== Proteins of cauda epididymal spermatozoa from the Eastern Grey Kangaroo (Macropus giganteus) (1 to 196 of 2751) ==

Spermatozoa were recovered by swim-out from the cauda, the final storage segment of the epididymis, of adult Eastern Grey Kangaroos. Cauda sperm are motile and considered mature. Proteins were identified against koala and wombat sequence databases.

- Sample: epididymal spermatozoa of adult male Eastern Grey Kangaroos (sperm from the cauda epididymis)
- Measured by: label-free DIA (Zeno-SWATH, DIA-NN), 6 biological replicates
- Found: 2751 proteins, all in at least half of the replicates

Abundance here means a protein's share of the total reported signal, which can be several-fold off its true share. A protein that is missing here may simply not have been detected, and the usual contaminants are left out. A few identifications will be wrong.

rank	gene_name	description	matched_species	share (%)
1	LOC110219648	Tubulin alpha chain	Phascolarctos cinereus	1.8
2	LOC114038963	Serpin domain-containing protein	Vombatus ursinus	1.2
3	GAPDHS	Glyceraldehyde-3-phosphate dehydrogenase	Phascolarctos cinereus	1.2
4	TUBB4B	Tubulin beta chain	Vombatus ursinus	1.2
5	LOC110219406	Tubulin alpha chain	Phascolarctos cinereus	1.1
6	LOC110220942	Alpha-1-antichymotrypsin-like isoform X1	Phascolarctos cinereus	1.1
7	LOC110220195	Histone H2A	Phascolarctos cinereus	1.1
8	LOC110220165	Histone H2B	Phascolarctos cinereus	1
9	LOC110220137	Uncharacterized protein LOC110220137 isoform X2	Phascolarctos cinereus	0.95
10	GSTM3	Glutathione S-transferase	Phascolarctos cinereus	0.93
11	A0A4X2KNS0	Diazepam-binding inhibitor-like 5	Vombatus ursinus	0.91
12	TUBB	Tubulin beta chain	Vombatus ursinus	0.88
13	TUBA3D		Vombatus ursinus	0.86
14	SLC25A31	ADP/ATP translocase	Phascolarctos cinereus	0.84
15	TUBB6	Tubulin beta chain	Phascolarctos cinereus	0.82
16	TUBB2B	Tubulin beta chain	Phascolarctos cinereus	0.81
17	AKAP4	LOW QUALITY PROTEIN: A-kinase anchor protein 4	Phascolarctos cinereus	0.79
18	TPI1	Triosephosphate isomerase	Vombatus ursinus	0.77
19	GAPDH	Glyceraldehyde-3-phosphate dehydrogenase	Phascolarctos cinereus	0.7
20	CS	Citrate synthase	Vombatus ursinus	0.7
21	LOC110194233	LOW QUALITY PROTEIN: histone H3-like centromeric protein CSE4	Phascolarctos cinereus	0.69
22	LOC110207506	Carboxylic ester hydrolase	Phascolarctos cinereus	0.68
23	ATP5F1A	ATP synthase subunit alpha	Vombatus ursinus	0.68
24	LOC114029414	phosphopyruvate hydratase	Vombatus ursinus	0.65
25	ALDOA	Fructose-bisphosphate aldolase	Phascolarctos cinereus	0.64
26	GATD3	Glutamine amidotransferase class 1 domain containing 3	Vombatus ursinus	0.63
27	LOC110200972	Glyceraldehyde-3-phosphate dehydrogenase	Phascolarctos cinereus	0.61
28	LOC114045930	10 kDa heat shock protein, mitochondrial	Vombatus ursinus	0.6
29	ACTB		Vombatus ursinus	0.6
30	ATP5F1B	ATP synthase subunit beta	Vombatus ursinus	0.58
31	LOC114029858	DJ-1/PfpI domain-containing protein	Vombatus ursinus	0.55
32	ATP5A1	ATP synthase subunit alpha	Phascolarctos cinereus	0.52
33	ASRGL1	Isoaspartyl peptidase/L-asparaginase	Phascolarctos cinereus	0.51
34	LOC114040506	Malate dehydrogenase	Vombatus ursinus	0.49
35	ACTG2	Actin gamma 2, smooth muscle	Vombatus ursinus	0.48
36	DYNLL2	Dynein light chain	Vombatus ursinus	0.43
37	LOC110223822	aldehyde dehydrogenase (NAD(+))	Phascolarctos cinereus	0.43
38	COX4I1	Cytochrome c oxidase subunit 4	Vombatus ursinus	0.43
39	LOC110206557	Cytochrome c oxidase subunit 5B, mitochondrial	Phascolarctos cinereus	0.4
40	LOC110223863	aldehyde dehydrogenase (NAD(+))	Phascolarctos cinereus	0.4
41	LDHB	L-lactate dehydrogenase	Vombatus ursinus	0.39
42	PRDX6	Peroxiredoxin-6	Phascolarctos cinereus	0.39
43	GOT2	Aspartate aminotransferase	Vombatus ursinus	0.38
44	P4HB	Protein disulfide-isomerase	Vombatus ursinus	0.38
45	YWHAE	14-3-3 protein epsilon	Vombatus ursinus	0.37
46	PGK1	Phosphoglycerate kinase	Vombatus ursinus	0.36
47	LDHC	L-lactate dehydrogenase	Vombatus ursinus	0.36
48	ACTBL2	Beta-actin-like protein 2 isoform X1	Phascolarctos cinereus	0.36
49	HSPD1	60 kDa heat shock protein, mitochondrial	Vombatus ursinus	0.35
50	LDHA	L-lactate dehydrogenase	Phascolarctos cinereus	0.35
51	PRDX5	Peroxiredoxin-5	Phascolarctos cinereus	0.33
52	AK1	Adenylate kinase isoenzyme 1	Phascolarctos cinereus	0.33
53	GNPDA1	Glucosamine-6-phosphate isomerase	Vombatus ursinus	0.33
54	ACO2	Aconitate hydratase, mitochondrial	Vombatus ursinus	0.32
55	ECHS1	Enoyl-CoA hydratase, mitochondrial	Vombatus ursinus	0.31
56	YWHAZ	14-3-3 protein zeta/delta	Phascolarctos cinereus	0.31
57	ACADM	Medium-chain specific acyl-CoA dehydrogenase, mitochondrial	Vombatus ursinus	0.31
58	LOC114037604	Phosphoglycerate kinase	Vombatus ursinus	0.3
59	CISD1	CDGSH iron sulfur domain 1	Vombatus ursinus	0.29
60	GK	glycerol kinase	Phascolarctos cinereus	0.29
61	LOC110194448	Histone H2B type 1-B-like	Phascolarctos cinereus	0.29
62	LOC110220092	Histone H1.4-like	Phascolarctos cinereus	0.29
63	LOC110218243	Glutathione S-transferase	Phascolarctos cinereus	0.28
64	ODF2	Outer dense fiber protein 2	Vombatus ursinus	0.28
65	LOC110195003	Hemoglobin subunit epsilon isoform X1	Phascolarctos cinereus	0.27
66	CABYR	Calcium-binding tyrosine phosphorylation-regulated protein isoform X1	Phascolarctos cinereus	0.27
67	ROPN1	Ropporin-1A	Phascolarctos cinereus	0.26
68	GOT2	Aspartate aminotransferase	Phascolarctos cinereus	0.25
69	PARK7	Parkinson disease protein 7 homolog	Phascolarctos cinereus	0.24
70	HSPA9	Stress-70 protein, mitochondrial	Vombatus ursinus	0.24
71	PEBP1	Phosphatidylethanolamine-binding protein 1	Vombatus ursinus	0.24
72	ATIC	Bifunctional purine biosynthesis protein ATIC	Vombatus ursinus	0.24
73	CA3	Carbonic anhydrase	Phascolarctos cinereus	0.23
74	LOC114043289	EF-hand domain-containing protein	Vombatus ursinus	0.23
75	NADSYN1	Glutamine-dependent NAD(+) synthetase	Vombatus ursinus	0.23
76	ATP5J2	ATP synthase F(0) complex subunit f, mitochondrial	Phascolarctos cinereus	0.23
77	HADH	Hydroxyacyl-coenzyme A dehydrogenase, mitochondrial	Vombatus ursinus	0.23
78	ACADM	Medium-chain specific acyl-CoA dehydrogenase, mitochondrial	Phascolarctos cinereus	0.22
79	LOC110209309	Cytochrome P450 4A11-like	Phascolarctos cinereus	0.22
80	LOC110202102	Acrosin	Phascolarctos cinereus	0.21
81	PRDX6	Peroxiredoxin 6	Vombatus ursinus	0.21
82	PRMT5	Protein arginine N-methyltransferase 5	Phascolarctos cinereus	0.21
83	GLUD1	Glutamate dehydrogenase 1, mitochondrial	Phascolarctos cinereus	0.21
84	DLD	Dihydrolipoyl dehydrogenase	Phascolarctos cinereus	0.21
85	PDHB	Pyruvate dehydrogenase E1 component subunit beta	Vombatus ursinus	0.21
86	ISCU	Iron-sulfur cluster assembly enzyme ISCU	Vombatus ursinus	0.21
87	PPIB	Peptidyl-prolyl cis-trans isomerase	Vombatus ursinus	0.21
88	SLC25A6	ADP/ATP translocase	Vombatus ursinus	0.21
89	DYNLL1	Dynein light chain	Vombatus ursinus	0.19
90	HSPA5	Endoplasmic reticulum chaperone BIP	Phascolarctos cinereus	0.19
91	SPA17	Sperm surface protein Sp17	Phascolarctos cinereus	0.19
92	DLST	Dihydrolipoyllysine-residue succinyltransferase component of 2-oxoglutarate dehydrogenase complex, mitochondrial	Vombatus ursinus	0.19
93	LOC110213139	Cytochrome c	Phascolarctos cinereus	0.19
94	TPPP2	Tubulin polymerization-promoting protein family member 2	Phascolarctos cinereus	0.19
95	DECR1	2,4-dienoyl-CoA reductase [(3E)-enoyl-CoA-producing], mitochondrial	Vombatus ursinus	0.18
96	HADH	Hydroxyacyl-coenzyme A dehydrogenase, mitochondrial	Phascolarctos cinereus	0.18
97	LOC114038301	Cytochrome P450 family 2 subfamily F member 1	Vombatus ursinus	0.18
98	ALDH2	aldehyde dehydrogenase (NAD(+))	Phascolarctos cinereus	0.18
99	CHID1	Chitinase domain-containing protein 1	Phascolarctos cinereus	0.18
100	LOC110194431	Histone H1.4-like	Phascolarctos cinereus	0.18
101	PRKAR2A	cAMP-dependent protein kinase type II-alpha regulatory subunit	Phascolarctos cinereus	0.18
102	HIBADH	3-hydroxyisobutyrate dehydrogenase	Phascolarctos cinereus	0.18
103	DLAT	Acetyltransferase component of pyruvate dehydrogenase complex	Phascolarctos cinereus	0.18
104	ACAT1	Acetyl-CoA acetyltransferase, mitochondrial	Phascolarctos cinereus	0.17
105	CS	Citrate synthase	Phascolarctos cinereus	0.17
106	SLC25A3	Solute carrier family 25 member 3	Phascolarctos cinereus	0.17
107	ACSS1	Acetyl-coenzyme A synthetase	Vombatus ursinus	0.17
108	SDHA	Succinate dehydrogenase [ubiquinone] flavoprotein subunit, mitochondrial	Phascolarctos cinereus	0.17
109	UQCRC1	Cytochrome b-c1 complex subunit 1, mitochondrial	Vombatus ursinus	0.17
110	A0A4X2JSX4	SPTY2D1 opposite strand	Vombatus ursinus	0.16
111	LOC114052316	aldehyde dehydrogenase (NAD(+))	Vombatus ursinus	0.16
112	ACAA2	3-ketoacyl-CoA thiolase, mitochondrial isoform X2	Phascolarctos cinereus	0.16
113	IDH3A	Isocitrate dehydrogenase [NAD] subunit, mitochondrial	Phascolarctos cinereus	0.16
114	CYB5A	Cytochrome b5 type A	Vombatus ursinus	0.16
115	PKM	Pyruvate kinase	Phascolarctos cinereus	0.15
116	ATP5C1	ATP synthase subunit gamma	Phascolarctos cinereus	0.15
117	HSPA2	Heat shock-related 70 kDa protein 2	Vombatus ursinus	0.15
118	LOC114044655	Cytochrome c oxidase subunit 7C, mitochondrial	Vombatus ursinus	0.15
119	NAMPT	Nicotinamide phosphoribosyltransferase	Vombatus ursinus	0.15
120	LOC110209913	Heat shock 70 kDa protein 6	Phascolarctos cinereus	0.15
121	SOD2	Superoxide dismutase	Phascolarctos cinereus	0.15
122	HINT2	Histidine triad nucleotide binding protein 2	Vombatus ursinus	0.15
123	HADHB	Trifunctional enzyme subunit beta, mitochondrial	Phascolarctos cinereus	0.15
124	SORD	Sorbitol dehydrogenase	Vombatus ursinus	0.15
125	VCP	Transitional endoplasmic reticulum ATPase	Vombatus ursinus	0.15
126	COX6B2	Cytochrome c oxidase subunit	Vombatus ursinus	0.15
127	PGRMC1	Membrane-associated progesterone receptor component 1	Vombatus ursinus	0.15
128	ATP5PO	ATP synthase peripheral stalk subunit OSCP, mitochondrial	Vombatus ursinus	0.15
129	NME2	Nucleoside diphosphate kinase	Vombatus ursinus	0.15
130	CCT3	T-complex protein 1 subunit gamma	Vombatus ursinus	0.15
131	HK1	hexokinase	Vombatus ursinus	0.15
132	A0A4X2K447	ATP synthase subunit alpha	Vombatus ursinus	0.14
133	PDHA1	Pyruvate dehydrogenase E1 component subunit alpha	Phascolarctos cinereus	0.14
134	LOC110213720	ATP synthase peripheral stalk subunit F6, mitochondrial	Phascolarctos cinereus	0.14
135	OGDH	2-oxoglutarate dehydrogenase complex component E1	Vombatus ursinus	0.14
136	EEF1A1	Elongation factor 1-alpha	Phascolarctos cinereus	0.14
137	PHB1	Prohibitin	Vombatus ursinus	0.14
138	VDAC2	Non-selective voltage-gated ion channel VDAC2	Phascolarctos cinereus	0.13
139	PFKP	ATP-dependent 6-phosphofructokinase	Vombatus ursinus	0.13
140	HSP90AB1	Heat shock protein HSP 90-beta	Phascolarctos cinereus	0.13
141	LOC114031154	Sidoreflexin	Vombatus ursinus	0.13
142	ALDH1A3	Aldehyde dehydrogenase	Phascolarctos cinereus	0.13
143	CALM3	Calmodulin	Phascolarctos cinereus	0.13
144	HADHA	Trifunctional enzyme subunit alpha, mitochondrial	Phascolarctos cinereus	0.13
145	ALDH2	aldehyde dehydrogenase (NAD(+))	Vombatus ursinus	0.13
146	RPS27A	Ubiquitin-ribosomal protein eS31 fusion protein	Phascolarctos cinereus	0.12
147	ETFA	Electron transfer flavoprotein subunit alpha	Phascolarctos cinereus	0.12
148	WDR77	Methylosome protein WDR77	Vombatus ursinus	0.12
149	LOC114030441	Glycerol-3-phosphate dehydrogenase [NAD(+)]	Vombatus ursinus	0.12
150	ALDH6A1	Methylmalonate-semialdehyde/malonate-semialdehyde dehydrogenase [acylating], mitochondrial	Phascolarctos cinereus	0.12
151	AKAP3	A-kinase anchor protein 3 isoform X1	Phascolarctos cinereus	0.12
152	GSTM3	Glutathione S-transferase	Vombatus ursinus	0.12
153	RAB2B	Ras-related protein Rab-2B	Phascolarctos cinereus	0.12
154	ME2	Malic enzyme	Vombatus ursinus	0.12
155	PRKACA	cAMP-dependent protein kinase catalytic subunit alpha	Phascolarctos cinereus	0.12
156	ACSS1	Acetyl-coenzyme A synthetase	Phascolarctos cinereus	0.12
157	PHB2	Prohibitin	Phascolarctos cinereus	0.11
158	LOC114034349	Cytochrome b-c1 complex subunit 7	Vombatus ursinus	0.11
159	SUCLA2	Succinate--CoA ligase [ADP-forming] subunit beta, mitochondrial	Vombatus ursinus	0.11
160	LOC114026088	Spermatid-specific manchette-related protein 1	Vombatus ursinus	0.11
161	HSPA9	Stress-70 protein, mitochondrial	Phascolarctos cinereus	0.11
162	ACSF2	Medium-chain acyl-CoA ligase ACSF2, mitochondrial	Phascolarctos cinereus	0.11
163	MIF	Macrophage migration inhibitory factor	Phascolarctos cinereus	0.11
164	ALDH4A1	Multifunctional fusion protein	Vombatus ursinus	0.11
165	LOC114046127	ATP-dependent (S)-NAD(P)H-hydrate dehydratase	Vombatus ursinus	0.1
166	VAMP3	Vesicle associated membrane protein 3	Vombatus ursinus	0.1
167	PDIA3	Protein disulfide-isomerase	Vombatus ursinus	0.1
168	LOC114047018	Glucose-6-phosphate isomerase	Vombatus ursinus	0.1
169	TRIM69	E3 ubiquitin-protein ligase TRIM69 isoform X1	Phascolarctos cinereus	0.1
170	LOC110193499	LOW QUALITY PROTEIN: ATP-binding cassette sub-family A member 3-like	Phascolarctos cinereus	0.1
171	ATP5F1	ATP synthase subunit b	Phascolarctos cinereus	0.1
172	POR	NADPH--cytochrome P450 reductase	Vombatus ursinus	0.099
173	ACADVL	Very long-chain specific acyl-CoA dehydrogenase, mitochondrial	Vombatus ursinus	0.099
174	LOC114040579	A-kinase anchor 110kDa C-terminal domain-containing protein	Vombatus ursinus	0.099
175	MAOB	Amine oxidase	Vombatus ursinus	0.098
176	LOC114050239	Fumarate hydratase, mitochondrial	Vombatus ursinus	0.096
177	RAB11B	small monomeric GTPase	Vombatus ursinus	0.096
178	CYC1	Cytochrome c1, heme protein, mitochondrial	Vombatus ursinus	0.095
179	MACROH2A1	Core histone macro-H2A	Vombatus ursinus	0.095
180	ENO3	Beta-enolase	Phascolarctos cinereus	0.094
181	ETFB	Electron transfer flavoprotein subunit beta	Vombatus ursinus	0.093
182	LOC110199299	Heat shock 70 kDa protein 1	Phascolarctos cinereus	0.092
183	CFAP20	Cilia and flagella associated protein 20	Vombatus ursinus	0.092
184	CLU	Clusterin	Phascolarctos cinereus	0.092
185	DNAH8	Dynein axonemal heavy chain 8	Vombatus ursinus	0.092
186	LOC110220707	Fibrous sheath CABYR-binding protein-like	Phascolarctos cinereus	0.091
187	UBE2N	Ubiquitin conjugating enzyme E2 N	Vombatus ursinus	0.09
188	AHCY	Adenosylhomocysteinase	Phascolarctos cinereus	0.09
189	VDAC1	Non-selective voltage-gated ion channel VDAC1	Phascolarctos cinereus	0.09
190	MAOA	Amine oxidase	Vombatus ursinus	0.089
191	ATP5D	ATP synthase F(1) complex subunit delta, mitochondrial	Phascolarctos cinereus	0.087
192	RPS18	Small ribosomal subunit protein uS13	Vombatus ursinus	0.087
193	HSP90AA1	Heat shock protein 90 alpha family class A member 1	Vombatus ursinus	0.084
194	TEKT5	Tektin	Vombatus ursinus	0.084
195	DNAH12	Dynein axonemal heavy chain 12	Vombatus ursinus	0.084
196	SDHB	Succinate dehydrogenase [ubiquinone] iron-sulfur subunit, mitochondrial	Vombatus ursinus	0.084

Tubulin alpha and beta chains are among the most abundant proteins, consistent with the flagellar axoneme. Glycolytic enzymes are prominent, including GAPDHS, TPI1, ALDOA, PGK1 and the sperm lactate dehydrogenase LDHC. The sperm ADP/ATP translocase SLC25A31 and mitochondrial respiratory proteins also rank high. A globin is by far the most abundant protein, and albumin and hemoglobin beta also rank high, so blood proteins carried over from the minced tissue make up a substantial part of this material.